**Homo sapiens TTBK2 Tau-tubulin kinase 2 [Q6IQ55]**

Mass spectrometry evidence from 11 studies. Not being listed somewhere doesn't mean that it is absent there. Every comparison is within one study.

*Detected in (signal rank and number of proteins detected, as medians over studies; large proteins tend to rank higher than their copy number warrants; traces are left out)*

MDA-MB-468 cells [no. 7500 of 11000 (1 study)]

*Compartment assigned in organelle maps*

mitochondrion (UniProt gives cell projection and cilium) [NCI-H2009 cells]
microtubule cytoskeleton [HEK293 cells]

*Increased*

human hiPSC-derived Ngn2-induced neurons vs human hiPSCs | Ngn2-induced neurons (18 days) vs hiPSCs | 10x (n=2)
H9 human embryonic stem cells differentiating into induced neurons by NGN2 induction | day 2 vs day 0 of neuronal differentiation | 1.5x (n=2)
H9 human embryonic stem cells differentiating into induced neurons by NGN2 induction | day 6 vs day 0 of neuronal differentiation | 1.5x (n=2)
H9 human embryonic stem cells differentiating into induced neurons by NGN2 induction | day 8 vs day 0 of neuronal differentiation | 1.3x (n=2)
H9 human embryonic stem cells differentiating into induced neurons by NGN2 induction | day 10 vs day 0 of neuronal differentiation | 1.3x (n=2)
H9 human embryonic stem cells differentiating into induced neurons by NGN2 induction | day 12 vs day 0 of neuronal differentiation | 1.8x (n=2)
human iPSC-derived cells carrying doxycycline-inducible NGN2, cultured feeder-free | day 7 of neuronal induction vs undifferentiated iPSCs | quantified only in Day 7 neurons (n=3)
human KOLF2.1J iPSCs differentiated into neurons in culture | day 3 of neuronal differentiation vs undifferentiated iPSCs | 1.9x (n=5)
human KOLF2.1J iPSCs differentiated into neurons in culture | day 21 of neuronal differentiation vs undifferentiated iPSCs | 3x (n=5)

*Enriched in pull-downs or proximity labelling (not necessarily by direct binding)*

anti-HA pull-downs from human HEK293T cells | HA-GABARAP-L2 WT pull-down vs HA-only control | quantified only in GABARAP-L2 WT (n=3)
anti-HA pull-downs from human HEK293T cells | HA-GABARAP-L2 S87/88A pull-down vs HA-only control | quantified only in S87/88A (n=3)
anti-HA pull-downs from human HEK293T cells | HA-GABARAP-L2 S87/88D pull-down vs HA-only control | quantified only in S87/88D (n=3)

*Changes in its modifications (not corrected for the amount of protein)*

S1167 phosphorylation (Q6IQ55): human PANC-1 pancreatic carcinoma cells | vvDD-IL2 vaccinia virus infection vs mock | 1.4x lower (n=4)
S1167 phosphorylation (Q6IQ55): human pluripotent stem cells differentiating into cerebral organoids | 8 days vs 0 min of differentiation | 1.6x higher (n=4)
S448 phosphorylation (Q6IQ55): human pluripotent stem cells differentiating into cerebral organoids | 8 days vs 0 min of differentiation | 1.6x higher (n=4)
S786 phosphorylation (Q6IQ55): human pluripotent stem cells differentiating into cerebral organoids | 8 days vs 0 min of differentiation | 1.5x higher (n=4)
T777 phosphorylation (Q6IQ55): human RPE1 epithelial cells | DYRK1B-SFB overexpression (doxycycline, 36 h) vs DYRK1B control line | 1.3x lower (n=2)